Sus scrofa ILVBL – 2-hydroxyacyl-CoA lyase 2 [F1SAN6]

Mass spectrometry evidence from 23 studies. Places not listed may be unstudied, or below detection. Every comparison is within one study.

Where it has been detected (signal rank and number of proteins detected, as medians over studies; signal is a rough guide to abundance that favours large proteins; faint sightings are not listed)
liver	rank 500 of 3700 (2 studies, 320 to 680)
jejunum	rank 490 of 3500 (1 study)
pancreas	rank 1000 of 6500 (2 studies, 880 to 1200)
duodenum	rank 750 of 3500 (1 study)
proximal colon	rank 770 of 3500 (1 study)
granulosa cells	rank 860 of 3700 (2 studies, 650 to 1100)
kidney	rank 850 of 3300 (1 study)
anterior pituitary cells	rank 1200 of 6400 (1 study)
jejunum	rank 560 of 1300 (1 study)
cecum	rank 960 of 3500 (1 study)
jejunum (Sus scrofa domesticus with Porcine epidemic diarrhea virus)	rank 630 of 1300 (1 study)
left ventricle	rank 1300 of 5000 (1 study)
right ventricle	rank 1400 of 5000 (1 study)
stomach pylorus	rank 1100 of 3000 (1 study)
pituitary gland	rank 1600 of 6400 (1 study)
distal colon	rank 1200 of 3200 (1 study)
left atrium	rank 1700 of 5200 (1 study)
pancreatic ductal organoids	rank 2100 of 8300 (1 study)
longissimus dorsi muscle	rank 1700 of 5100 (1 study)
right atrium	rank 1900 of 5200 (1 study)
ileum	rank 1500 of 3300 (1 study)
IPEC-J2 cells (Sus scrofa with Salmonella enterica)	rank 1200 of 2100 (1 study)
IPEC-J2 cells	rank 1200 of 2000 (1 study)
skeletal muscle	rank 1600 of 3000 (1 study)
lung	rank 2600 of 6100 (1 study)
endometrium	rank 2400 of 5100 (1 study)
heart	rank 1600 of 2400 (1 study)
heart left ventricle	rank 2100 of 3500 (1 study)
lung lower lobe	rank 2000 of 3200 (1 study)
lung upper lobe	rank 2000 of 2900 (1 study)
caudate nucleus	rank 3000 of 5100 (1 study)
lung	rank 2900 of 4600 (1 study)